# Membrane-associated protein VIPP1 chloroplastic (LOC100191375) in Zea mays [A0A1D6N4Z9]

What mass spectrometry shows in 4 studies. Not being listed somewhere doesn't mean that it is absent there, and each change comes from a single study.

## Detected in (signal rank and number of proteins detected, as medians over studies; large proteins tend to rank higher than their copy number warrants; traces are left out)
- leaf (Zea mays with Bipolaris maydis) | no. 400 of 680 (1 study)
- leaf | no. 800 of 1700 (1 study)
- root | no. 1300 of 3700 (2 studies, 940 to 1800)

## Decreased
- water stress vs well-watered [leaves of drought-tolerant popcorn inbred line L71 (Zea mays var. everta)]: 1.9× (n=3)